Title: Complexin-1 (Cplx1) in Rattus norvegicus [P63041]

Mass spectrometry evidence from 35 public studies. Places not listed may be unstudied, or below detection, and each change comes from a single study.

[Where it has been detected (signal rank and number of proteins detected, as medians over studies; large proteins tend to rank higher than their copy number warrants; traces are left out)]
• cerebellum molecular layer — no. 43 of 5100 (1 study)
• cerebellar white matter — no. 52 of 4900 (1 study)
• cerebral cortex — no. 260 of 3900 (1 study)
• visual cortex — no. 210 of 1900 (1 study)
• spinal dorsal horn — no. 320 of 1700 (1 study)
• spinal cord — no. 740 of 6200 (3 studies, 300 to 1200)
• hippocampus — no. 780 of 4200 (10 studies, middle half 470 to 1200)
• brain — no. 780 of 3100 (8 studies, middle half 420 to 920)
• neocortex — no. 820 of 3300 (1 study)
• medial prefrontal cortex — no. 1200 of 4500 (1 study)
• frontal cortex — no. 2100 of 5800 (2 studies, 180 to 4000)
• trigeminal ganglion — no. 2200 of 4800 (1 study)
• lateral septum — no. 2000 of 3800 (1 study)
• cortical neurons — no. 2500 of 4700 (1 study)
• nucleus accumbens — no. 3000 of 5900 (2 studies, 2400 to 3700)
• neurointermediate lobe of pituitary — no. 3700 of 7300 (2 studies, 3500 to 4000)

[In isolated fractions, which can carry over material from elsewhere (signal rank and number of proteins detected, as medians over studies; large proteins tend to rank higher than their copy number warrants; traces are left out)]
• striatum, membranes — no. 390 of 2400 (1 study)

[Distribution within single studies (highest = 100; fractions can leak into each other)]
• brain 100

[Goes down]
• Staufen2 knockdown vs control shRNA, in cultured cortical neurons of rat: 2.2× (n=4)

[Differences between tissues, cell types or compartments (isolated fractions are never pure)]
• synaptic vesicle fraction vs synaptosome fraction, in Rattus norvegicus brain: 4.1× lower (n=3)
• brain vs liver, in Rattus norvegicus: quantified only in brain (n=3)
• liver vs brain, in Rattus norvegicus: quantified only in brain (n=8, technical repeats)